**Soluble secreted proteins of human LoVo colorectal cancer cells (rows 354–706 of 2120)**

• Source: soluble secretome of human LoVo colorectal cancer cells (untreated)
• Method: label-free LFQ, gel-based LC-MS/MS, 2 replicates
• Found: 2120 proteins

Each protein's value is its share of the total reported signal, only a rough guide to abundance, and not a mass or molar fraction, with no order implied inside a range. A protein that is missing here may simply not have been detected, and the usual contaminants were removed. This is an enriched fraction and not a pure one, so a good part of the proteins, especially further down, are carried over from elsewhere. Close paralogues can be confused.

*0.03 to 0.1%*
Gene,Name,Usual location
ABHD14B,Putative protein-lysine deacylase ABHD14B,cytoplasm and nucleus
ACAA2,"3-ketoacyl-CoA thiolase, mitochondrial",mitochondrion
ACTR3,Actin-related protein 3,cytoplasm and cytoskeleton
AK1/AK5,Adenylate kinase isoenzyme 1,cytoplasm
AKR1C3,Aldo-keto reductase family 1 member C3,cytoplasm
ALCAM,CD166 antigen,cell membrane and cell projection
ALDH1A1/ALDH1A2,Aldehyde dehydrogenase 1A1,cytoplasm and cytosol
ALYREF,THO complex subunit 4,nucleus and cytoplasm
ANP32A/ANP32D/ANP32CP,Acidic leucine-rich nuclear phosphoprotein 32 family member A,nucleus and cytoplasm
APEH,Acylamino-acid-releasing enzyme,cytoplasm
API5,Apoptosis inhibitor 5,nucleus and cytoplasm
APP,Amyloid-beta precursor protein,cell membrane and membrane
ARCN1,Coatomer subunit delta,cytoplasm and Golgi
ARF1/ARF3,ADP-ribosylation factor 1,Golgi and synapse
ARPC2,Actin-related protein 2/3 complex subunit 2,cytoplasm and cytoskeleton
ARPC3,Actin-related protein 2/3 complex subunit 3,cytoplasm and cytoskeleton
ASS1,Argininosuccinate synthase,cytoplasm and cytosol
ATP5F1B,"ATP synthase F(1) complex subunit beta, mitochondrial",mitochondrion
CAPZA1,F-actin-capping protein subunit alpha-1,cytoplasm and cytoskeleton
CAPZA2,F-actin-capping protein subunit alpha-2,
CD59,CD59 glycoprotein,cell membrane and secreted
CHORDC1,Cysteine and histidine-rich domain-containing protein 1,
CMBL,Carboxymethylenebutenolidase homolog,cytoplasm and cytosol
CNDP2,Cytosolic non-specific dipeptidase,cytoplasm
CTSB,Cathepsin B,lysosome and melanosome
CTSC,Dipeptidyl peptidase 1,lysosome
CTSH,Pro-cathepsin H,lysosome
CTSV/CTSL3P/CTSK,Cathepsin L2,lysosome
DBI,Acyl-CoA-binding protein,endoplasmic reticulum and Golgi
DDT/DDTL,D-dopachrome decarboxylase,cytoplasm
DDX17,Probable ATP-dependent RNA helicase DDX17,nucleus and nucleolus
DLD,"Dihydrolipoyl dehydrogenase, mitochondrial",mitochondrion and nucleus
DNASE2,Deoxyribonuclease-2-alpha,lysosome
DPYSL2,Dihydropyrimidinase-related protein 2,cytoplasm and cytosol
EEA1,Early endosome antigen 1,cytoplasm and early endosome membrane
EEF1D,Elongation factor 1-delta,nucleus
EIF3B,Eukaryotic translation initiation factor 3 subunit B,cytoplasm and stress granule
ELAVL1/ELAVL2/ELAVL4,ELAV-like protein 1,cytoplasm and nucleus
EPCAM,Epithelial cell adhesion molecule,lateral cell membrane and cell junction
ERH,Enhancer of rudimentary homolog,nucleus
ERP44,Endoplasmic reticulum resident protein 44,endoplasmic reticulum
ESD,S-formylglutathione hydrolase,cytoplasm and cytoplasmic vesicle
F11R,Junctional adhesion molecule A,cell junction and tight junction
FGF19,Fibroblast growth factor 19,secreted
FKBP3,Peptidyl-prolyl cis-trans isomerase FKBP3,nucleus
GART,Trifunctional purine biosynthetic protein adenosine-3,
GDA,Guanine deaminase,
GFPT1,Glutamine--fructose-6-phosphate aminotransferase [isomerizing] 1,
GM2A,Ganglioside GM2 activator,lysosome
GRB2,Growth factor receptor-bound protein 2,nucleus and cytoplasm
GSR,"Glutathione reductase, mitochondrial",mitochondrion and cytoplasm
GSS,Glutathione synthetase,
H1-4,Histone H1.4,nucleus and chromosome
HINT1,Adenosine 5'-monophosphoramidase HINT1,cytoplasm and nucleus
HMGA1,High mobility group protein HMG-I/HMG-Y,nucleus and chromosome
HNRNPA3,Heterogeneous nuclear ribonucleoprotein A3,nucleus
HNRNPH1,Heterogeneous nuclear ribonucleoprotein H,nucleus and nucleoplasm
HNRNPR,Heterogeneous nuclear ribonucleoprotein R,nucleus and microsome
HPRT1,Hypoxanthine-guanine phosphoribosyltransferase,cytoplasm
HSPA9,"Stress-70 protein, mitochondrial",mitochondrion and nucleus
HSPB1,Heat shock protein beta-1,cytoplasm and nucleus
KARS1,Lysine--tRNA ligase,cytoplasm and cytosol
LAMA5,Laminin subunit alpha-5,secreted and extracellular space
LAMC2,Laminin subunit gamma-2,secreted and extracellular space
LMAN2,Vesicular integral-membrane protein VIP36,endoplasmic reticulum and Golgi
LYPLA1,Acyl-protein thioesterase 1,cytoplasm and cell membrane
MAGOHB,Protein mago nashi homolog 2,nucleus
MAT2B,Methionine adenosyltransferase 2 subunit beta,
NAA50,N-alpha-acetyltransferase 50,cytoplasm and nucleus
NARS1,"Asparagine--tRNA ligase, cytoplasmic",cytoplasm
NEU1,Sialidase-1,lysosome and cell membrane
NPEPPS/NPEPPSL1,Puromycin-sensitive aminopeptidase,cytoplasm and cytosol
NQO1,NAD(P)H dehydrogenase [quinone] 1,cytoplasm and cytosol
NUMA1,Nuclear mitotic apparatus protein 1,nucleus and nucleoplasm
NUTF2,Nuclear transport factor 2,cytoplasm and cytosol
PAFAH1B3,Platelet-activating factor acetylhydrolase IB subunit alpha1,cytoplasm
PCBD1,Pterin-4-alpha-carbinolamine dehydratase,cytoplasm and nucleus
PCBP2/PCBP3,Poly(rC)-binding protein 2,nucleus and cytoplasm
PCMT1,Protein-L-isoaspartate(D-aspartate) O-methyltransferase,cytoplasm and cytosol
PDCD6,Programmed cell death protein 6,endoplasmic reticulum and cytoplasmic vesicle
PFAS,Phosphoribosylformylglycinamidine synthase,cytoplasm
PGM1,Phosphoglucomutase-1,cytoplasm
PPP1CA,Serine/threonine-protein phosphatase PP1-alpha catalytic subunit,cytoplasm and nucleus
PRMT1,Protein arginine N-methyltransferase 1,nucleus and nucleoplasm
PRPF19,Pre-mRNA-processing factor 19,nucleus and nucleoplasm
PSMA3,Proteasome subunit alpha type-3,cytoplasm and nucleus
PSMB4,Proteasome subunit beta type-4,cytoplasm and nucleus
PSMD11,26S proteasome non-ATPase regulatory subunit 11,nucleus and cytoplasm
PSPH,Phosphoserine phosphatase,cytoplasm and cytosol
RARS1,"Arginine--tRNA ligase, cytoplasmic",cytoplasm and cytosol
RBBP7,Histone-binding protein RBBP7,nucleus
RCN1,Reticulocalbin-1,endoplasmic reticulum
RPS11,Small ribosomal subunit protein uS17,cytoplasm and nucleus
RPS16,Small ribosomal subunit protein uS9,cytoplasm and nucleus
RPS18,Small ribosomal subunit protein uS13,cytoplasm
RPS7,Small ribosomal subunit protein eS7,cytoplasm and cytoskeleton
SEPTIN2,Septin-2,cytoplasm and cytoskeleton
SF3A1,Splicing factor 3A subunit 1,nucleus
SIL1,Nucleotide exchange factor SIL1,endoplasmic reticulum
SLC3A2,Amino acid transporter heavy chain SLC3A2,apical cell membrane and cell membrane
SND1,Staphylococcal nuclease domain-containing protein 1,cytoplasm and nucleus
SNRPB/SNRPN,Small nuclear ribonucleoprotein-associated proteins B and B',cytoplasm and cytosol
SPINT1,Kunitz-type protease inhibitor 1,secreted and cytoplasm
SSB,Lupus La protein,nucleus
STC2,Stanniocalcin-2,secreted
STRAP,Serine-threonine kinase receptor-associated protein,cytoplasm and nucleus
SUMO2/SUMO4,Small ubiquitin-related modifier 2,nucleus and pml body
TXNDC17,Thioredoxin domain-containing protein 17,cytoplasm
TXNL1,Thioredoxin-like protein 1,cytoplasm and nucleus
UBE2K,Ubiquitin-conjugating enzyme E2 K,cytoplasm
UBE2L3,Ubiquitin-conjugating enzyme E2 L3,nucleus and cytoplasm
UBE2M,NEDD8-conjugating enzyme Ubc12,
VAPA,Vesicle-associated membrane protein-associated protein A,endoplasmic reticulum and cell membrane
VEGFA,"Vascular endothelial growth factor A, long form",cytoplasm and nucleus

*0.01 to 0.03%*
Symbol,Name,Usual location
A2ML1,Alpha-2-macroglobulin-like protein 1,secreted
ACO1,Cytoplasmic aconitate hydratase,cytoplasm and cytosol
ACP1,Low molecular weight phosphotyrosine protein phosphatase,cytoplasm
ACTR2,Actin-related protein 2,cytoplasm and cytoskeleton
ACY1,Aminoacylase-1,cytoplasm
ADH5,Alcohol dehydrogenase class-3,cytoplasm
AHNAK,Neuroblast differentiation-associated protein AHNAK,nucleus
AHSA1,Activator of 90 kDa heat shock protein ATPase homolog 1,cytoplasm and cytosol
AIFM1,"Apoptosis-inducing factor 1, mitochondrial",mitochondrion and cytoplasm
AIMP1,Aminoacyl tRNA synthase complex-interacting multifunctional protein 1,nucleus and cytoplasm
ANG,Angiogenin,secreted and nucleus
APLP2,Amyloid beta precursor like protein 2,cell membrane and nucleus
APRT,Adenine phosphoribosyltransferase,cytoplasm
ARPC1B,Actin-related protein 2/3 complex subunit 1B,cytoplasm and cytoskeleton
ARPC5,Actin-related protein 2/3 complex subunit 5,cytoplasm and cytoskeleton
BLMH,Bleomycin hydrolase,cytoplasm and cytoplasmic granule
BMP4,Bone morphogenetic protein 4,secreted and extracellular space
BOLA2,BolA-like protein 2,cytoplasm and nucleus
BPNT1,"3'(2'),5'-bisphosphate nucleotidase 1",
BROX,BRO1 domain-containing protein BROX,nucleus
BSG,Basigin,melanosome and cell membrane
BTF3,Transcription factor BTF3,cytoplasm and nucleus
BUB3,Mitotic checkpoint protein BUB3,nucleus and chromosome
C3,Complement C3,secreted and cell surface
CA2,Carbonic anhydrase 2,cytoplasm and cell membrane
CAB39,Calcium-binding protein 39,cytoplasm
CAD,Multifunctional protein CAD,cytoplasm and nucleus
CALB2/CALB1,Calretinin,synapse and cell projection
CAPN1,Calpain-1 catalytic subunit,cytoplasm and cell membrane
CARS1,"Cysteine--tRNA ligase, cytoplasmic",cytoplasm
CAT,Catalase,peroxisome
CBX3,Chromobox protein homolog 3,nucleus
CD44,CD44 antigen,cell membrane and cell projection
CDC37,Hsp90 co-chaperone Cdc37,cytoplasm
CDC42/RHOJ/RHOQ,Cell division control protein 42 homolog,cell membrane and cytoplasm
CDK1,Cyclin-dependent kinase 1,nucleus and cytoplasm
CEMIP,Cell migration-inducing and hyaluronan-binding protein,nucleus and cytoplasm
CHID1,Chitinase domain-containing protein 1,secreted and lysosome
CLDN3/CLDN9/CLDN6,Claudin-3,cell junction and tight junction
CLU,Clusterin,secreted and cytoplasm
CNBP,CCHC-type zinc finger nucleic acid binding protein,nucleus and cytoplasm
COPA,Coatomer subunit alpha,cytoplasm and Golgi
COPB2,Coatomer subunit beta',cytoplasm and cytosol
COPS4,COP9 signalosome complex subunit 4,cytoplasm and nucleus
CS,"Citrate synthase, mitochondrial",mitochondrion
CST6,Cystatin-M,secreted
CTNNB1,Catenin beta-1,cytoplasm and nucleus
CUL1,Cullin-1,
CUL3,Cullin-3,nucleus and Golgi
CUTA,Protein CutA,
CYRIB/CYRIA,CYFIP-related Rac1 interactor B,membrane and mitochondrion
DAG1,Dystroglycan 1,secreted and extracellular space
DARS1,"Aspartate--tRNA ligase, cytoplasmic",cytoplasm and cytosol
DCPS,m7GpppX diphosphatase,cytoplasm and nucleus
DNAJB11,DnaJ homolog subfamily B member 11,endoplasmic reticulum
DNAJC3,DnaJ homolog subfamily C member 3,endoplasmic reticulum
DNPEP,Aspartyl aminopeptidase,cytoplasm
DPP3,Dipeptidyl peptidase 3,cytoplasm and cytosol
DPP4,Dipeptidyl peptidase 4,secreted and cell membrane
DPP7,Dipeptidyl peptidase 2,lysosome and cytoplasmic vesicle
DSC2,Desmocollin-2,cell membrane and cell junction
DUT,"Deoxyuridine 5'-triphosphate nucleotidohydrolase, mitochondrial",nucleus and mitochondrion
DYNLL2,"Dynein light chain 2, cytoplasmic",cytoplasm and cytoskeleton
ECM1,Extracellular matrix protein 1,secreted and extracellular space
EDF1,Endothelial differentiation-related factor 1,cytoplasm and nucleus
EEF1B2,Elongation factor 1-beta,
EFHD2/EFHD1,EF-hand domain-containing protein D2,membrane raft
EFNB1,Ephrin-B1,cell membrane and membrane raft
EIF2A,Eukaryotic translation initiation factor 2A,
EIF2B1,Translation initiation factor eIF2B subunit alpha,cytoplasm and cytosol
EIF3A,Eukaryotic translation initiation factor 3 subunit A,cytoplasm
EIF3C/EIF3CL,Eukaryotic translation initiation factor 3 subunit C,cytoplasm
EIF3L,Eukaryotic translation initiation factor 3 subunit L,cytoplasm
EIF4A2,Eukaryotic initiation factor 4A-II,
EIF4E/EIF4E1B,Eukaryotic translation initiation factor 4E,cytoplasm and p-body
EIF4H,Eukaryotic translation initiation factor 4H,cytoplasm and perinuclear region
ERP29,Endoplasmic reticulum resident protein 29,endoplasmic reticulum and melanosome
EWSR1,RNA-binding protein EWS,nucleus and cytoplasm
FCGBP,IgGFc-binding protein,secreted
FEN1,Flap endonuclease 1,nucleus and nucleolus
FGFBP1,Fibroblast growth factor-binding protein 1,secreted and extracellular space
FH,"Fumarate hydratase, mitochondrial",mitochondrion and cytoplasm
FSTL3,Follistatin-related protein 3,secreted and nucleus
FTH1,Ferritin heavy chain,cytoplasm and lysosome
FUCA2,Plasma alpha-L-fucosidase,secreted
FUS,RNA-binding protein FUS,nucleus
G3BP1,Ras GTPase-activating protein-binding protein 1,cytoplasm and cytosol
G6PD,Glucose-6-phosphate 1-dehydrogenase,cytoplasm and cytosol
GALNT5,Polypeptide N-acetylgalactosaminyltransferase 5,Golgi
GCLC,Glutamate--cysteine ligase catalytic subunit,
GDI1,Rab GDP dissociation inhibitor alpha,cytoplasm and Golgi
GLA,Alpha-galactosidase A,lysosome
GLG1,Golgi apparatus protein 1,Golgi and cytoplasm
GLRX3,Glutaredoxin-3,cytoplasm and cytosol
GLUD1,"Glutamate dehydrogenase 1, mitochondrial",mitochondrion and endoplasmic reticulum
GSPT1/GSPT2,Eukaryotic peptide chain release factor GTP-binding subunit ERF3A,
H1-5,Histone H1.5,nucleus and chromosome
HIBCH,"3-hydroxyisobutyryl-CoA hydrolase, mitochondrial",mitochondrion
HMGB3,High mobility group protein B3,nucleus and chromosome
HPGD,15-hydroxyprostaglandin dehydrogenase [NAD(+)],cytoplasm
HS3ST1,Heparan sulfate glucosamine 3-O-sulfotransferase 1,Golgi
HSD17B4,Peroxisomal multifunctional enzyme type 2,peroxisome
HSPA13,Heat shock 70 kDa protein 13,microsome and endoplasmic reticulum
HSPH1,Heat shock protein 105 kDa,cytoplasm
HYOU1/TEX15,Hypoxia up-regulated protein 1,endoplasmic reticulum
IARS1,"Isoleucine--tRNA ligase, cytoplasmic",cytoplasm and cytosol
IGF2R,Cation-independent mannose-6-phosphate receptor,Golgi and endosome membrane
IGFBP2,Insulin-like growth factor-binding protein 2,secreted
IL1R2,Interleukin-1 receptor type 2,secreted and cell membrane
IMPA1,Inositol monophosphatase 1,cytoplasm
INHBA,Inhibin beta A chain,secreted
ISOC1,Isochorismatase domain-containing protein 1,
KHDRBS1/KHDRBS2,"KH domain-containing, RNA-binding, signal transduction-associated protein 1",nucleus and cytoplasm
KHSRP,Far upstream element-binding protein 2,nucleus and cytoplasm
KIAA0319L,Dyslexia-associated protein KIAA0319-like protein,cytoplasmic granule membrane and Golgi
KIF5B/KIF5A,Kinesin-1 heavy chain,cytoplasm and cytoskeleton
LAMA2,Laminin subunit alpha-2,secreted and extracellular space
LAMA3,Laminin subunit alpha-3,secreted and extracellular space
LAMA4,Laminin subunit alpha-4,secreted and extracellular space
LAMB3,Laminin subunit beta-3,secreted and extracellular space
LASP1,LIM and SH3 domain protein 1,cytoplasm and cell cortex
LGALS1,Galectin-1,secreted and extracellular space
LIMA1,LIM domain and actin-binding protein 1,cytoplasm and cell junction
LMNB2,Lamin-B2,nucleus
LRRC59,Leucine-rich repeat-containing protein 59,microsome membrane and endoplasmic reticulum
LSR,Lipolysis-stimulated lipoprotein receptor,cell membrane and cell junction
MANF,Mesencephalic astrocyte-derived neurotrophic factor,secreted and endoplasmic reticulum
MAP4,Microtubule-associated protein 4,cytoplasm and cytoskeleton
MAPK1/MAPK4,Mitogen-activated protein kinase 1,cytoplasm and cytoskeleton
MESD,LRP chaperone MESD,endoplasmic reticulum
MINPP1,Multiple inositol polyphosphate phosphatase 1,endoplasmic reticulum and secreted
MIX23,Protein MIX23,
MTHFD1,"C-1-tetrahydrofolate synthase, cytoplasmic",cytoplasm
MTPN,Myotrophin,cytoplasm and nucleus
MYDGF,Myeloid-derived growth factor,secreted and endoplasmic reticulum
MYG1,MYG1 exonuclease,nucleus and nucleoplasm
NACA,Nascent polypeptide-associated complex subunit alpha,cytoplasm and nucleus
NAMPT,Nicotinamide phosphoribosyltransferase,nucleus and cytoplasm
NAP1L4,Nucleosome assembly protein 1-like 4,nucleus and cytoplasm
NASP,Nuclear autoantigenic sperm protein,cytoplasm and nucleus
NAXE,NAD(P)H-hydrate epimerase,mitochondrion and secreted
NHERF1,Na(+)/H(+) exchange regulatory cofactor NHE-RF1,cytoplasm and apical cell membrane
NIBAN2,Protein Niban 2,cytoplasm and cytosol
NIT2,Omega-amidase NIT2,cytoplasm
NME3,Nucleoside diphosphate kinase 3,mitochondrion and cytoplasm
NONO,Non-POU domain-containing octamer-binding protein,nucleus and nucleolus
PAFAH1B2,Platelet-activating factor acetylhydrolase IB subunit alpha2,cytoplasm
PAM,Peptidyl-glycine alpha-amidating monooxygenase,cytoplasmic vesicle and secretory vesicle membrane
PEPD,Xaa-Pro dipeptidase,
PFDN2,Prefoldin subunit 2,nucleus and cytoplasm
PFN2,Profilin-2,cytoplasm and cytoskeleton
PGM2,Phosphopentomutase,cytoplasm and cytosol
PGP,Glycerol-3-phosphate phosphatase,
PHGDH,D-3-phosphoglycerate dehydrogenase,
PITPNB,Phosphatidylinositol transfer protein beta isoform,Golgi and endoplasmic reticulum
PLBD2,Putative phospholipase B-like 2,lysosome
PLS1,Plastin-1,cytoplasm and cell projection
PPIH,Peptidyl-prolyl cis-trans isomerase H,nucleus and cytoplasm
PPIL1,Peptidyl-prolyl cis-trans isomerase-like 1,nucleus
PRKDC,DNA-dependent protein kinase catalytic subunit,nucleus and nucleolus
PROCR,Endothelial protein C receptor,membrane
PSMD2,26S proteasome non-ATPase regulatory subunit 2,
PSMD6,26S proteasome non-ATPase regulatory subunit 6,
PTK7,Inactive tyrosine-protein kinase 7,membrane and cell junction
PTMA,Prothymosin alpha,nucleus
PUF60,Poly(U)-binding-splicing factor PUF60,nucleus
PVR,Poliovirus receptor,cell membrane and secreted
QARS1,Glutamine--tRNA ligase,cytoplasm and cytosol
RAB1B/RAB1C,Ras-related protein Rab-1B,cytoplasm and membrane
RAB2A,Ras-related protein Rab-2A,endoplasmic reticulum and melanosome
RAP1B/RAP1BL,Ras-related protein Rap-1b,cell membrane and cytoplasm
RBM3,RNA-binding protein 3,nucleus and cytoplasm
RBM8A,RNA-binding protein 8A,nucleus and cytoplasm
RCC1,Regulator of chromosome condensation,nucleus and chromosome
RDX,Radixin,cell membrane and cytoplasm
REXO2,"Oligoribonuclease, mitochondrial",mitochondrion and cytoplasm
RHOA,Transforming protein RhoA,cell membrane and cytoplasm
RIDA,2-iminobutanoate/2-iminopropanoate deaminase,cytoplasm and nucleus
RPL11,Large ribosomal subunit protein uL5,nucleus and nucleolus
RPL22,Large ribosomal subunit protein eL22,cytoplasm
RPL27,Large ribosomal subunit protein eL27,cytoplasm and cytosol
RPL30,Large ribosomal subunit protein eL30,cytoplasm
RPL5,Large ribosomal subunit protein uL18,cytoplasm and nucleus
RPS17,Small ribosomal subunit protein eS17,cytoplasm and nucleus
RPS20,Small ribosomal subunit protein uS10,cytoplasm
RPS21,Small ribosomal subunit protein eS21,cytoplasm and cytosol
RPS28,Small ribosomal subunit protein eS28,cytoplasm and cytosol
RUVBL1,RuvB-like 1,nucleus and nucleoplasm
RUVBL2,RuvB-like 2,nucleus and nucleoplasm
SARNP,SAP domain-containing ribonucleoprotein,nucleus
SBDS,Ribosome maturation protein SBDS,cytoplasm and nucleus
SCP2,Sterol carrier protein 2,peroxisome and cytoplasm
SEC23A,Protein transport protein Sec23A,cytoplasmic vesicle and copii-coated vesicle membrane
SEMA3A,Semaphorin-3A,secreted
SEMA3B,Semaphorin-3B,secreted and endoplasmic reticulum
SEMA4B,Semaphorin-4B,membrane
SEPTIN11,Septin-11,cytoplasm and cytoskeleton
SEPTIN7/SEPTIN14,Septin-7,cytoplasm and chromosome
SERBP1,SERPINE1 mRNA-binding protein 1,cytoplasm and nucleus
SERPINB9,Serpin B9,cytoplasm
SH3BGRL,Adapter SH3BGRL,cytoplasm and cytosol
SIAE,Sialate O-acetylesterase,lysosome and cytoplasm
SMC3,Structural maintenance of chromosomes protein 3,nucleus and chromosome
SNRNP200,U5 small nuclear ribonucleoprotein 200 kDa helicase,nucleus
SNRNP70,U1 small nuclear ribonucleoprotein 70 kDa,nucleus and nucleoplasm
SNRPE,Small nuclear ribonucleoprotein E,cytoplasm and cytosol
SNU13,NHP2-like protein 1,nucleus and nucleolus
SNX12,Sorting nexin-12,membrane
SRP14,Signal recognition particle 14 kDa protein,cytoplasm
SRSF3,Serine/arginine-rich splicing factor 3,nucleus and cytoplasm
SSBP1,"Single-stranded DNA-binding protein, mitochondrial",mitochondrion
SSRP1,FACT complex subunit SSRP1,nucleus and nucleolus
ST14,Suppressor of tumorigenicity 14 protein,membrane
STMN1,Stathmin,cytoplasm and cytoskeleton
SUB1,Activated RNA polymerase II transcriptional coactivator p15,nucleus
SUPT16H,FACT complex subunit SPT16,nucleus and chromosome
TFG,Protein TFG,endoplasmic reticulum
THOP1,Thimet oligopeptidase,cytoplasm
THUMPD1,THUMP domain-containing protein 1,
TMPO,"Lamina-associated polypeptide 2, isoform alpha",nucleus and chromosome
TPM1,Tropomyosin alpha-1 chain,cytoplasm and cytoskeleton
TPM4,Tropomyosin alpha-4 chain,cytoplasm and cytoskeleton
TPP2,Tripeptidyl-peptidase 2,cytoplasm and nucleus
TWF1,Twinfilin-1,cytoplasm and cytoskeleton
TWF2,Twinfilin-2,cytoplasm and cytoskeleton
TXNRD1,"Thioredoxin reductase 1, cytoplasmic",cytoplasm and nucleus
U2AF2,Splicing factor U2AF 65 kDa subunit,nucleus
UBE2D2/UBE2D4,Ubiquitin-conjugating enzyme E2 D2,
UCHL3,Ubiquitin carboxyl-terminal hydrolase isozyme L3,cytoplasm
UGDH,UDP-glucose 6-dehydrogenase,
USO1/DENND4C,General vesicular transport factor p115,cytoplasm and cytosol
USP14,Ubiquitin carboxyl-terminal hydrolase 14,cytoplasm and cell membrane
USP5,Ubiquitin carboxyl-terminal hydrolase 5,cytoplasm and stress granule
VASP,Vasodilator-stimulated phosphoprotein,cytoplasm and cytoskeleton
VPS26A,Vacuolar protein sorting-associated protein 26A,cytoplasm and endosome membrane
VPS29,Vacuolar protein sorting-associated protein 29,cytoplasm and membrane
VPS35,Vacuolar protein sorting-associated protein 35,cytoplasm and membrane
WARS1,"Tryptophan--tRNA ligase, cytoplasmic",cytoplasm
XPO1,Exportin-1,cytoplasm and nucleus